## Tb927.11.880 – cyclophilin a, Trypanosoma brucei

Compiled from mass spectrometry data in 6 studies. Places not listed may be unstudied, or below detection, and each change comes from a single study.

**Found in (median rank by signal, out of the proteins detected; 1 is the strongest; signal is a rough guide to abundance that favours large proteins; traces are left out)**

* bloodstream form: rank 17 of 3900 (1 study)
* cultured cells: rank 30 of 3700 (4 studies, 23 to 56)

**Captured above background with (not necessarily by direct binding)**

* anti-GFP pull-downs from cryomilled Trypanosoma brucei cells | TbVPS23 pull-down vs untagged control pull-down | 4.6× (n=2)